**PF3D7_1222500 (Diphthine--ammonia ligase) in Plasmodium falciparum**

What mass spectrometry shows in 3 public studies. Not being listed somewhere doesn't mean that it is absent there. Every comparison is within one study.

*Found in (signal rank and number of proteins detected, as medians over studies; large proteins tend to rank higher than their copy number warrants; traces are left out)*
- cultured cells  #1800 of 3800 (2 studies, 1500 to 2100)
- asexual blood stage (Plasmodium falciparum with Homo sapiens)  #3700 of 5900 (1 study)

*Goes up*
- Plasmodium falciparum IGP2 gametocytes in cultured human red blood cells | DPL deletion vs wild type, day 12 | 1.7× (n=4)